# Protein composition of abundant-protein-depleted human cerebrospinal fluid from COVID-19 patients with neurological symptoms and non-infected controls [1-375 of 750]

Cerebrospinal fluid was collected from COVID-19 patients at the onset of acute neurological problems: isolated refractory headache, encephalopathy, or inflammatory conditions such as encephalitis, meningitis, myelitis and ADEM. It was also collected from non-infected people with non-inflammatory, non-infectious neurological conditions. Before label-free mass spectrometry, each sample was passed through columns that remove the 14 most abundant plasma proteins, including albumin, immunoglobulins, transferrin, haptoglobin, fibrinogen, alpha-1-antitrypsin, alpha-2-macroglobulin and apolipoprotein A-I. All groups are pooled here.

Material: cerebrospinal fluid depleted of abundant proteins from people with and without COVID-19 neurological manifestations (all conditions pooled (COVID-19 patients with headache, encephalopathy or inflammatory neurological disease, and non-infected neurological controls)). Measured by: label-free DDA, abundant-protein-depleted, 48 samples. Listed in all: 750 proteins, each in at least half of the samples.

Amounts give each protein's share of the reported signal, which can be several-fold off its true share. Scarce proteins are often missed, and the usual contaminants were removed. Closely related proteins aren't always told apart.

Rank	Gene	Accession	Protein	Share (%)	Seen in
1	PTGDS	P41222	Prostaglandin-H2 D-isomerase	9.6	48/48
2	ALB	P02768	Albumin	6.1	48/48
3	C3	P01024	Complement C3	5.5	48/48
4	APOE	P02649	Apolipoprotein E	4.3	48/48
5	C4B	P0C0L5	Complement C4-B	4.1	48/48
6	HPX	P02790	Hemopexin	4	48/48
7	CST3	P01034	Cystatin-C	3.6	48/48
8	GC	P02774	Vitamin D-binding protein	3.2	48/48
9	SERPINA3	P01011	Alpha-1-antichymotrypsin	2.9	48/48
10	B2M	P61769	Beta-2-microglobulin	2.9	48/48
11	TTR	P02766	Transthyretin	2.1	48/48
12	SERPINF1	P36955	Pigment epithelium-derived factor	1.8	48/48
13	CLU	P10909	Clusterin	1.7	48/48
14	CP	P00450	Ceruloplasmin	1.6	48/48
15	AGT	P01019	Angiotensinogen	1.4	48/48
16	CHGB	P05060	Secretogranin-1	1.4	48/48
17	DKK3	Q9UBP4	Dickkopf-related protein 3	1.2	48/48
18	APOD	P05090	Apolipoprotein D	1.1	48/48
19	SPP1	P10451	Osteopontin	1.1	48/48
20	A1BG	P04217	Alpha-1B-glycoprotein	0.96	48/48
21	CHGA	P10645	Chromogranin-A	0.96	48/48
22	GSN	P06396	Gelsolin	0.93	48/48
23	SERPING1	P05155	Plasma protease C1 inhibitor	0.89	48/48
24	CFB	P00751	Complement factor B	0.89	48/48
25	A2M	P01023	Alpha-2-macroglobulin	0.88	48/48
26	SERPINC1	P01008	Antithrombin-III	0.87	48/48
27	CFH	P08603	Complement factor H	0.84	48/48
28	AHSG	P02765	Alpha-2-HS-glycoprotein	0.72	48/48
29	APOA1	P02647	Apolipoprotein A-I	0.71	48/48
30	ENPP2	Q13822	Autotaxin	0.71	48/48
31	SPARCL1	Q14515	SPARC-like protein 1	0.7	48/48
32	FN1	P02751	Fibronectin	0.67	48/48
33	SERPINA1	P01009	Alpha-1-antitrypsin	0.59	48/48
34	APLP1	P51693	Amyloid beta precursor like protein 1	0.58	48/48
35	CHL1	O00533	Neural cell adhesion molecule L1-like protein	0.58	48/48
36	FBLN1	P23142	Fibulin-1	0.55	48/48
37	IGHV3-48	P01763	Immunoglobulin heavy variable 3-48	0.54	48/48
38	TF	P02787	Serotransferrin	0.52	48/48
39	APOH	P02749	Beta-2-glycoprotein 1	0.5	48/48
40	PLG	P00747	Plasminogen	0.49	48/48
41	NCAM1	P13591	Neural cell adhesion molecule 1	0.48	48/48
42	KLK6	Q92876	Kallikrein-6	0.47	48/48
43	NRCAM	Q92823	Neuronal cell adhesion molecule	0.47	48/48
44	VGF	O15240	Neurosecretory protein VGF	0.43	48/48
45	CLSTN1	O94985	Calsyntenin-1	0.41	48/48
46	IGFBP7	Q16270	Insulin-like growth factor-binding protein 7	0.39	48/48
47	F2	P00734	Prothrombin	0.39	48/48
48	CNTN1	Q12860	Contactin-1	0.39	48/48
49	LRG1	P02750	Leucine-rich alpha-2-glycoprotein	0.38	48/48
50	C7	P10643	Complement component C7	0.34	48/48
51	APP	P05067	Amyloid-beta precursor protein	0.32	48/48
52	B4GAT1	O43505	Beta-1,4-glucuronyltransferase 1	0.32	48/48
53	FCGBP	Q9Y6R7	IgGFc-binding protein	0.31	48/48
54	SCG3	Q8WXD2	Secretogranin-3	0.29	48/48
55	APOA4	P06727	Apolipoprotein A-IV	0.29	48/48
56	CLEC3B	P05452	Tetranectin	0.29	48/48
57	C1S	P09871	Complement C1s subcomponent	0.28	48/48
58	KNG1	P01042	Kininogen-1	0.28	48/48
59	COL6A1	P12109	Collagen alpha-1(VI) chain	0.28	48/48
60	ITIH4	Q14624	Inter-alpha-trypsin inhibitor heavy chain H4	0.27	48/48
61	PSAP	P07602	Prosaposin	0.26	48/48
62	IGFBP6	P24592	Insulin-like growth factor-binding protein 6	0.25	48/48
63	FGA	P02671	Fibrinogen alpha chain	0.24	48/48
64	CNDP1	Q96KN2	Beta-Ala-His dipeptidase	0.23	48/48
65	NPC2	P61916	NPC intracellular cholesterol transporter 2	0.23	48/48
66	RNASE1	P07998	Ribonuclease pancreatic	0.23	48/48
67	AFM	P43652	Afamin	0.22	48/48
68	NELL2	Q99435	Protein kinase C-binding protein NELL2	0.22	48/48
69	VCAM1	P19320	Vascular cell adhesion protein 1	0.22	48/48
70	EFEMP1	Q12805	EGF-containing fibulin-like extracellular matrix protein 1	0.22	48/48
71	SOD3	P08294	Extracellular superoxide dismutase [Cu-Zn]	0.22	48/48
72	SOD1	P00441	Superoxide dismutase [Cu-Zn]	0.22	48/48
73	APOA2	P02652	Apolipoprotein A-II	0.21	48/48
74	AZGP1	P25311	Zinc-alpha-2-glycoprotein	0.2	48/48
75	BCAN	Q96GW7	Brevican core protein	0.19	48/48
76	C1R	P00736	Complement C1r subcomponent	0.18	48/48
77	LGALS3BP	Q08380	Galectin-3-binding protein	0.18	48/48
78	SCG5	P05408	Neuroendocrine protein 7B2	0.18	48/48
79	C9	P02748	Complement component C9	0.17	48/48
80	CHI3L1	P36222	Chitinase-3-like protein 1	0.17	48/48
81	PRNP	P04156	Major prion protein	0.17	48/48
82	HRG	P04196	Histidine-rich glycoprotein	0.17	48/48
83	CD14	P08571	Monocyte differentiation antigen CD14	0.17	48/48
84	FAM3C	Q92520	Protein FAM3C	0.17	48/48
85	AMBP	P02760	Protein AMBP	0.16	48/48
86	NPTXR	O95502	Neuronal pentraxin receptor	0.16	48/48
87	THY1	P04216	Thy-1 membrane glycoprotein	0.15	48/48
88	CD59	P13987	CD59 glycoprotein	0.15	46/48
89	LYZ	P61626	Lysozyme C	0.15	48/48
90	ECM1	Q16610	Extracellular matrix protein 1	0.15	48/48
91	SIRPA	P78324	Tyrosine-protein phosphatase non-receptor type substrate 1	0.14	48/48
92	RBP4	P02753	Retinol-binding protein 4	0.14	48/48
93	SCG2	P13521	Secretogranin-2	0.14	48/48
94	C2	P06681	Complement C2	0.14	48/48
95	PCOLCE	Q15113	Procollagen C-endopeptidase enhancer 1	0.14	48/48
96	C1QB	P02746	Complement C1q subcomponent subunit B	0.13	48/48
97	ITIH1	P19827	Inter-alpha-trypsin inhibitor heavy chain H1	0.13	48/48
98	CFI	P05156	Complement factor I	0.13	48/48
99	CACNA2D1	P54289	Voltage-dependent calcium channel subunit alpha-2/delta-1	0.13	48/48
100	IGFBP2	P18065	Insulin-like growth factor-binding protein 2	0.13	48/48
101	CTSD	P07339	Cathepsin D	0.12	48/48
102	PCSK1N	Q9UHG2	ProSAAS	0.12	48/48
103	SERPINF2	P08697	Alpha-2-antiplasmin	0.12	48/48
104	OGN	P20774	Mimecan	0.12	48/48
105	NTM	Q9P121	Neurotrimin	0.11	48/48
106	SPARC	P09486	SPARC	0.11	48/48
107	CNTN2	Q02246	Contactin-2	0.11	48/48
108	PENK	P01210	Proenkephalin-A	0.1	48/48
109	C1QC	P02747	Complement C1q subcomponent subunit C	0.1	47/48
110	HSPG2	P98160	Basement membrane-specific heparan sulfate proteoglycan core protein	0.1	48/48
111	LSAMP	Q13449	Limbic system-associated membrane protein	0.1	48/48
112	NEO1	Q92859	Neogenin	0.1	48/48
113	PIK3IP1	Q96FE7	Phosphoinositide-3-kinase-interacting protein 1	0.1	48/48
114	CADM1	Q9BY67	Cell adhesion molecule 1	0.097	48/48
115	MEGF8	Q7Z7M0	Multiple epidermal growth factor-like domains protein 8	0.094	48/48
116	VTN	P04004	Vitronectin	0.091	48/48
117	PROS1	P07225	Vitamin K-dependent protein S	0.089	48/48
118	CSF1R	P07333	Macrophage colony-stimulating factor 1 receptor	0.088	48/48
119	NCAM2	O15394	Neural cell adhesion molecule 2	0.088	48/48
120	SERPINA6	P08185	Corticosteroid-binding globulin	0.086	47/48
121	PAM	P19021	Peptidyl-glycine alpha-amidating monooxygenase	0.085	48/48
122	SEMA7A	O75326	Semaphorin-7A	0.084	48/48
123	COL1A1	P02452	Collagen alpha-1(I) chain	0.083	48/48
124	MCAM	P43121	Cell surface glycoprotein MUC18	0.082	48/48
125	NUCB1	Q02818	Nucleobindin-1	0.079	48/48
126	C4A	P0C0L4	Complement C4-A	0.078	48/48
127	CDH2	P19022	Cadherin-2	0.078	48/48
128	PLTP	P55058	Phospholipid transfer protein	0.078	48/48
129	NCAN	O14594	Neurocan core protein	0.077	48/48
130	NRXN3	Q9Y4C0	Neurexin-3	0.077	48/48
131	CRTAC1	Q9NQ79	Cartilage acidic protein 1	0.076	48/48
132	PTPRZ1	P23471	Receptor-type tyrosine-protein phosphatase zeta	0.076	48/48
133	C1QA	P02745	Complement C1q subcomponent subunit A	0.075	48/48
134	CA1	P00915	Carbonic anhydrase 1	0.075	48/48
135	APOB	P04114	Apolipoprotein B-100	0.075	48/48
136	NRXN1	Q9ULB1	Neurexin-1	0.075	48/48
137	RNASET2	O00584	Ribonuclease T2	0.074	48/48
138	HYDIN	Q4G0P3	Hydrocephalus-inducing protein homolog	0.074	41/48
139	PEBP4	Q96S96	Phosphatidylethanolamine-binding protein 4	0.073	48/48
140	PRSS1	P07477	Serine protease 1	0.072	48/48
141	TIMP1	P01033	Metalloproteinase inhibitor 1	0.072	48/48
142	CDH13	P55290	Cadherin-13	0.069	48/48
143	ACTB	P60709	Actin, cytoplasmic 1	0.068	48/48
144	NEGR1	Q7Z3B1	Neuronal growth regulator 1	0.068	48/48
145	SERPIND1	P05546	Heparin cofactor 2	0.068	48/48
146	LUM	P51884	Lumican	0.066	48/48
147	NFASC	O94856	Neurofascin	0.066	48/48
148	IGKC	P01834	Immunoglobulin kappa constant	0.065	47/48
149	IGF2	P01344	Insulin-like growth factor 2	0.065	48/48
150	ITIH2	P19823	Inter-alpha-trypsin inhibitor heavy chain H2	0.064	48/48
151	DAG1	Q14118	Dystroglycan 1	0.064	48/48
152	C6	P13671	Complement component C6	0.063	48/48
153	CD99	P14209	CD99 antigen	0.063	48/48
154	NPTX1	Q15818	Neuronal pentraxin-1	0.062	47/48
155	APLP2	Q06481	Amyloid beta precursor like protein 2	0.062	48/48
156	NBL1	P41271	Neuroblastoma suppressor of tumorigenicity 1	0.061	46/48
157	CPE	P16870	Carboxypeptidase E	0.061	48/48
158	OMG	P23515	Oligodendrocyte-myelin glycoprotein	0.061	48/48
159	PGLYRP2	Q96PD5	N-acetylmuramoyl-L-alanine amidase	0.061	48/48
160	FGG	P02679	Fibrinogen gamma chain	0.057	48/48
161	LDHB	P07195	L-lactate dehydrogenase B chain	0.056	48/48
162	CAT	P04040	Catalase	0.056	48/48
163	BTD	P43251	Biotinidase	0.056	48/48
164	CADM4	Q8NFZ8	Cell adhesion molecule 4	0.056	48/48
165	TGFBI	Q15582	Transforming growth factor-beta-induced protein ig-h3	0.055	48/48
166	GM2A	P17900	Ganglioside GM2 activator	0.055	46/48
167	CFHR1	Q03591	Complement factor H-related protein 1	0.055	48/48
168	KLKB1	P03952	Plasma kallikrein	0.054	48/48
169	IGHG1	P01857	Immunoglobulin heavy constant gamma 1	0.054	48/48
170	FGB	P02675	Fibrinogen beta chain	0.053	48/48
171	AGRN	O00468	Agrin	0.05	48/48
172	C8A	P07357	Complement component C8 alpha chain	0.049	48/48
173	CD99L2	Q8TCZ2	CD99 antigen-like protein 2	0.049	47/48
174	LMAN2	Q12907	Vesicular integral-membrane protein VIP36	0.049	48/48
175	COL18A1	P39060	Collagen alpha-1(XVIII) chain	0.049	48/48
176	VCAN	P13611	Versican core protein	0.047	48/48
177	IGSF8	Q969P0	Immunoglobulin superfamily member 8	0.046	48/48
178	F12	P00748	Coagulation factor XII	0.044	48/48
179	CADM3	Q8N126	Cell adhesion molecule 3	0.044	48/48
180	ALCAM	Q13740	CD166 antigen	0.044	48/48
181	UBA52	P62987	Ubiquitin-ribosomal protein eL40 fusion protein	0.042	48/48
182	NICOL1	Q5BLP8	NELL2-interacting cell ontogeny regulator 1	0.042	45/48
183	SEZ6	Q53EL9	Seizure protein 6 homolog	0.042	48/48
184	LAMP2	P13473	Lysosome-associated membrane glycoprotein 2	0.041	48/48
185	CD44	P16070	CD44 antigen	0.041	47/48
186	CD163	Q86VB7	Scavenger receptor cysteine-rich type 1 protein M130	0.041	48/48
187	F5	P12259	Coagulation factor V	0.041	48/48
188	C4BPA	P04003	C4b-binding protein alpha chain	0.041	48/48
189	F10	P00742	Coagulation factor X	0.04	48/48
190	MOG	Q16653	Myelin-oligodendrocyte glycoprotein	0.04	48/48
191	CFD	P00746	Complement factor D	0.04	48/48
192	VSTM2A	Q8TAG5	V-set and transmembrane domain-containing protein 2A	0.039	45/48
193	SERPINA7	P05543	Thyroxine-binding globulin	0.039	46/48
194	IGFBP4	P22692	Insulin-like growth factor-binding protein 4	0.038	48/48
195	TPI1	P60174	Triosephosphate isomerase	0.037	48/48
196	COL1A2	P08123	Collagen alpha-2(I) chain	0.036	48/48
197	ORM1	P02763	Alpha-1-acid glycoprotein 1	0.036	48/48
198	LRRC4B	Q9NT99	Leucine-rich repeat-containing protein 4B	0.036	48/48
199	C5	P01031	Complement C5	0.034	48/48
200	CTSB	P07858	Cathepsin B	0.033	48/48
201	OPCML	Q14982	Opioid-binding protein/cell adhesion molecule	0.032	47/48
202	SEZ6L	Q9BYH1	Seizure 6-like protein	0.032	48/48
203	CD55	P08174	Complement decay-accelerating factor	0.032	48/48
204	PRDX2	P32119	Peroxiredoxin-2	0.032	47/48
205	CPB2	Q96IY4	Carboxypeptidase B2	0.032	48/48
206	SERPINA4	P29622	Kallistatin	0.031	47/48
207	RELN	P78509	Reelin	0.031	48/48
208	ENDOD1	O94919	Endonuclease domain-containing 1 protein	0.031	48/48
209	HBD	P02042	Hemoglobin subunit delta	0.03	48/48
210	ATRN	O75882	Attractin	0.03	48/48
211	GOLM1	Q8NBJ4	Golgi membrane protein 1	0.03	47/48
212	MDH1	P40925	Malate dehydrogenase, cytoplasmic	0.029	48/48
213	CALR	P27797	Calreticulin	0.029	48/48
214	GPR37L1	O60883	G-protein coupled receptor 37-like 1	0.029	47/48
215	CYCS	P99999	Cytochrome c	0.029	48/48
216	LYVE1	Q9Y5Y7	Lymphatic vessel endothelial hyaluronic acid receptor 1	0.028	48/48
217	CPN2	P22792	Carboxypeptidase N subunit 2	0.027	48/48
218	NRXN2	Q9P2S2	Neurexin-2	0.027	48/48
219	CCN3	P48745	CCN family member 3	0.027	48/48
220	PON1	P27169	Serum paraoxonase/arylesterase 1	0.027	47/48
221	FSTL1	Q12841	Follistatin-related protein 1	0.027	48/48
222	EPHA4	P54764	Ephrin type-A receptor 4	0.027	48/48
223	CSF1	P09603	Macrophage colony-stimulating factor 1	0.025	48/48
224	GOT1	P17174	Aspartate aminotransferase, cytoplasmic	0.025	48/48
225	SAA1	P0DJI8	Serum amyloid A-1 protein	0.025	48/48
226	CFHR2	P36980	Complement factor H-related protein 2	0.025	45/48
227	NID1	P14543	Nidogen-1	0.024	48/48
228	ATP6AP1	Q15904	V-type proton ATPase subunit S1	0.024	47/48
229	IGFALS	P35858	Insulin-like growth factor-binding protein complex acid labile subunit	0.024	48/48
230	PI16	Q6UXB8	Peptidase inhibitor 16	0.024	48/48
231	SCRG1	O75711	Scrapie-responsive protein 1	0.024	48/48
232	HSPA5	P11021	Endoplasmic reticulum chaperone BiP	0.023	47/48
233	AXL	P30530	Tyrosine-protein kinase receptor UFO	0.023	46/48
234	CRP	P02741	C-reactive protein	0.022	48/48
235	GPR37	O15354	Prosaposin receptor GPR37	0.022	47/48
236	CA2	P00918	Carbonic anhydrase 2	0.022	48/48
237	HP	P00738	Haptoglobin	0.022	48/48
238	CGREF1	Q99674	Cell growth regulator with EF hand domain protein 1	0.022	46/48
239	ORM2	P19652	Alpha-1-acid glycoprotein 2	0.022	48/48
240	C8G	P07360	Complement component C8 gamma chain	0.021	48/48
241	TNFRSF21	O75509	Tumor necrosis factor receptor superfamily member 21	0.021	47/48
242	PTPRD	P23468	Receptor-type tyrosine-protein phosphatase delta	0.021	46/48
243	MMP2	P08253	72 kDa type IV collagenase	0.021	47/48
244	ALDOC	P09972	Fructose-bisphosphate aldolase C	0.02	48/48
245	ITIH3	Q06033	Inter-alpha-trypsin inhibitor heavy chain H3	0.02	48/48
246	SEZ6L2	Q6UXD5	Seizure 6-like protein 2	0.02	48/48
247	CUTA	O60888	Protein CutA	0.02	45/48
248	SELENOP	P49908	Selenoprotein P	0.02	45/48
249	DNER	Q8NFT8	Delta and Notch-like epidermal growth factor-related receptor	0.02	48/48
250	OMD	Q99983	Osteomodulin	0.02	46/48
251	SAA4	P35542	Serum amyloid A-4 protein	0.02	46/48
252	ALDOA	P04075	Fructose-bisphosphate aldolase A	0.019	47/48
253	CLSTN3	Q9BQT9	Calsyntenin-3	0.019	48/48
254	C8B	P07358	Complement component C8 beta chain	0.019	48/48
255	BASP1	P80723	Brain acid soluble protein 1	0.018	47/48
256	PLXDC2	Q6UX71	Plexin domain-containing protein 2	0.018	46/48
257	CPQ	Q9Y646	Carboxypeptidase Q	0.018	45/48
258	SUSD5	O60279	Sushi domain-containing protein 5	0.018	46/48
259	IGFBP5	P24593	Insulin-like growth factor-binding protein 5	0.018	46/48
260	WFIKKN2	Q8TEU8	WAP, Kazal, immunoglobulin, Kunitz and NTR domain-containing protein 2	0.018	47/48
261	HABP2	Q14520	Factor VII-activating protease	0.017	46/48
262	TNXB	P22105	Tenascin-X	0.017	48/48
263	LTBP4	Q8N2S1	Latent-transforming growth factor beta-binding protein 4	0.017	46/48
264	CADM2	Q8N3J6	Cell adhesion molecule 2	0.016	46/48
265	ITIH5	Q86UX2	Inter-alpha-trypsin inhibitor heavy chain H5	0.016	47/48
266	RTN4RL2	Q86UN3	Reticulon-4 receptor-like 2	0.016	47/48
267	SLC3A2	P08195	Amino acid transporter heavy chain SLC3A2	0.016	43/48
268	TIMP2	P16035	Metalloproteinase inhibitor 2	0.016	48/48
269	PRRT3	Q5FWE3	Proline-rich transmembrane protein 3	0.016	48/48
270	VASN	Q6EMK4	Vasorin	0.016	48/48
271	ADAMTS1	Q9UHI8	A disintegrin and metalloproteinase with thrombospondin motifs 1	0.016	46/48
272	CARTPT	Q16568	Cocaine- and amphetamine-regulated transcript protein	0.016	48/48
273	SULF2	Q8IWU5	Extracellular sulfatase Sulf-2	0.016	46/48
274	L1CAM	P32004	Neural cell adhesion molecule L1	0.015	48/48
275	LY6H	O94772	Lymphocyte antigen 6H	0.015	48/48
276	QSOX1	O00391	Sulfhydryl oxidase 1	0.015	47/48
277	MASP1	P48740	Mannan-binding lectin serine protease 1	0.015	47/48
278	SORCS3	Q9UPU3	VPS10 domain-containing receptor SorCS3	0.015	48/48
279	LCP1	P13796	Plastin-2	0.015	48/48
280	PPIA	P62937	Peptidyl-prolyl cis-trans isomerase A	0.015	48/48
281	CTSL	P07711	Procathepsin L	0.015	48/48
282	COL6A3	P12111	Collagen alpha-3(VI) chain	0.015	48/48
283	TNR	Q92752	Tenascin-R	0.014	47/48
284	NPDC1	Q9NQX5	Neural proliferation differentiation and control protein 1	0.014	46/48
285	IGFBP3	P17936	Insulin-like growth factor-binding protein 3	0.014	46/48
286	PKM	P14618	Pyruvate kinase PKM	0.014	48/48
287	LRP1	Q07954	Prolow-density lipoprotein receptor-related protein 1	0.014	48/48
288	RTN4R	Q9BZR6	Reticulon-4 receptor	0.014	48/48
289	SPINT2	O43291	Kunitz-type protease inhibitor 2	0.014	48/48
290	PTPRS	Q13332	Receptor-type tyrosine-protein phosphatase S	0.014	48/48
291	PLD3	Q8IV08	5'-3' exonuclease PLD3	0.014	48/48
292	CTSZ	Q9UBR2	Cathepsin Z	0.014	46/48
293	GPX3	P22352	Glutathione peroxidase 3	0.014	48/48
294	TMEM132A	Q24JP5	Transmembrane protein 132A	0.014	48/48
295	ADGRL1	O94910	Adhesion G protein-coupled receptor L1	0.013	48/48
296	HTRA1	Q92743	Serine protease HTRA1	0.013	45/48
297	RNASE4	P34096	Ribonuclease 4	0.013	47/48
298	SHISA5	Q8N114	Protein shisa-5	0.013	45/48
299	IGSF21	Q96ID5	Immunoglobulin superfamily member 21	0.013	47/48
300	C16orf89	Q6UX73	UPF0764 protein C16orf89	0.013	48/48
301	PIANP	Q8IYJ0	PILR alpha-associated neural protein	0.013	46/48
302	ECM2	O94769	Extracellular matrix protein 2	0.013	48/48
303	PTPRN2	Q92932	Receptor-type tyrosine-protein phosphatase N2	0.013	48/48
304	FGFR2	P21802	Fibroblast growth factor receptor 2	0.012	47/48
305	RNASE2	P10153	Non-secretory ribonuclease	0.012	45/48
306	PTPRG	P23470	Receptor-type tyrosine-protein phosphatase gamma	0.012	48/48
307	VWF	P04275	von Willebrand factor	0.012	24/48
308	TPM1	P09493	Tropomyosin alpha-1 chain	0.012	44/48
309	RNASE6	Q93091	Ribonuclease K6	0.012	48/48
310	SPOCK2	Q92563	Testican-2	0.012	47/48
311	NID2	Q14112	Nidogen-2	0.012	48/48
312	MGP	P08493	Matrix Gla protein	0.012	46/48
313	ISLR	O14498	Immunoglobulin superfamily containing leucine-rich repeat protein	0.012	47/48
314	LCAT	P04180	Phosphatidylcholine-sterol acyltransferase	0.012	48/48
315	SPON1	Q9HCB6	Spondin-1	0.012	47/48
316	ICOSLG	O75144	ICOS ligand	0.012	44/48
317	DCN	P07585	Decorin	0.011	48/48
318	TPP1	O14773	Tripeptidyl-peptidase 1	0.011	46/48
319	RARRES2	Q99969	Retinoic acid receptor responder protein 2	0.011	44/48
320	MSN	P26038	Moesin	0.011	48/48
321	ADAM22	Q9P0K1	Disintegrin and metalloproteinase domain-containing protein 22	0.011	46/48
322	NECTIN1	Q15223	Nectin-1	0.011	48/48
323	PEBP1	P30086	Phosphatidylethanolamine-binding protein 1	0.011	45/48
324	IL6ST	P40189	Interleukin-6 receptor subunit beta	0.011	48/48
325	TGOLN2	O43493	Trans-Golgi network integral membrane protein 2	0.011	47/48
326	GFRA2	O00451	GDNF family receptor alpha-2	0.011	46/48
327	FGFR1	P11362	Fibroblast growth factor receptor 1	0.011	45/48
328	LTBP2	Q14767	Latent-transforming growth factor beta-binding protein 2	0.01	47/48
329	NTRK2	Q16620	BDNF/NT-3 growth factors receptor	0.01	45/48
330	CCK	P06307	Cholecystokinin	0.01	44/48
331	DLST	P36957	Dihydrolipoyllysine-residue succinyltransferase component of 2-oxoglutarate dehydrogenase complex, mitochondrial	0.01	45/48
332	LAMA2	P24043	Laminin subunit alpha-2	0.01	48/48
333	PRKCSH	P14314	Glucosidase 2 subunit beta	0.0097	46/48
334	SELENBP1	Q13228	Methanethiol oxidase	0.0097	46/48
335	MAN2A2	P49641	Alpha-mannosidase 2x	0.0096	47/48
336	HLA-A	P04439	HLA class I histocompatibility antigen, A alpha chain	0.0095	47/48
337	SLITRK1	Q96PX8	SLIT and NTRK-like protein 1	0.0092	47/48
338	PODXL2	Q9NZ53	Podocalyxin-like protein 2	0.0092	48/48
339	FETUB	Q9UGM5	Fetuin-B	0.0091	48/48
340	SERPINA5	P05154	Plasma serine protease inhibitor	0.0091	47/48
341	COLEC12	Q5KU26	Collectin-12	0.009	47/48
342	COL3A1	P02461	Collagen alpha-1(III) chain	0.009	48/48
343	ANG	P03950	Angiogenin	0.0088	45/48
344	YWHAZ	P63104	14-3-3 protein zeta/delta	0.0086	48/48
345	NRN1	Q9NPD7	Neuritin	0.0086	44/48
346	MAN1A1	P33908	Mannosyl-oligosaccharide 1,2-alpha-mannosidase IA	0.0085	48/48
347	PDIA3	P30101	Protein disulfide-isomerase A3	0.0084	48/48
348	SHISA6	Q6ZSJ9	Protein shisa-6	0.0083	46/48
349	GPC1	P35052	Glypican-1	0.008	47/48
350	CTBS	Q01459	Di-N-acetylchitobiase	0.008	47/48
351	MEGF9	Q9H1U4	Multiple epidermal growth factor-like domains protein 9	0.0079	45/48
352	INAFM2	P0DMQ5	Putative transmembrane protein INAFM2	0.0077	47/48
353	SERPINI1	Q99574	Neuroserpin	0.0077	45/48
354	CNTNAP4	Q9C0A0	Contactin-associated protein-like 4	0.0076	47/48
355	SPOCK1	Q08629	Testican-1	0.0075	44/48
356	ABCA2	Q9BZC7	ATP-binding cassette sub-family A member 2	0.0075	46/48
357	DSP	P15924	Desmoplakin	0.0074	48/48
358	APOL1	O14791	Apolipoprotein L1	0.0074	48/48
359	TAGLN	Q01995	Transgelin	0.0073	48/48
360	MEGF10	Q96KG7	Multiple epidermal growth factor-like domains protein 10	0.0072	45/48
361	SPTB	P11277	Spectrin beta chain, erythrocytic	0.0071	47/48
362	LAMC1	P11047	Laminin subunit gamma-1	0.0071	47/48
363	VSIG4	Q9Y279	V-set and immunoglobulin domain-containing protein 4	0.0071	46/48
364	COTL1	Q14019	Coactosin-like protein	0.007	46/48
365	SIAE	Q9HAT2	Sialate O-acetylesterase	0.007	48/48
366	LAMB1	P07942	Laminin subunit beta-1	0.0069	48/48
367	ICAM5	Q9UMF0	Intercellular adhesion molecule 5	0.0069	47/48
368	C1RL	Q9NZP8	Complement C1r subcomponent-like protein	0.0068	43/48
369	GAPDH	P04406	Glyceraldehyde-3-phosphate dehydrogenase	0.0067	48/48
370	FBLN5	Q9UBX5	Fibulin-5	0.0067	44/48
371	IGHG3	P01860	Immunoglobulin heavy constant gamma 3	0.0067	48/48
372	LAMP1	P11279	Lysosome-associated membrane glycoprotein 1	0.0067	46/48
373	AEBP1	Q8IUX7	Adipocyte enhancer-binding protein 1	0.0066	44/48
374	NPTX2	P47972	Neuronal pentraxin-2	0.0066	48/48
375	CANT1	Q8WVQ1	Soluble calcium-activated nucleotidase 1	0.0065	43/48

Values are shares of total measured intensity, not absolute amounts. Prostaglandin-H2 D-isomerase (beta-trace protein) ranks first; it is made mainly in the leptomeninges and choroid plexus and is a classic marker of CSF. Cystatin C, transthyretin, apolipoprotein E and D, chromogranins and neural adhesion molecules such as NCAM1, NRCAM, CHL1 and contactin-1 add a clear brain-derived signal alongside complement and other plasma proteins. Depletion was incomplete, so albumin and several other targeted proteins still appear, but their ranks understate their true share of CSF; hemoglobin chains point to some blood contamination.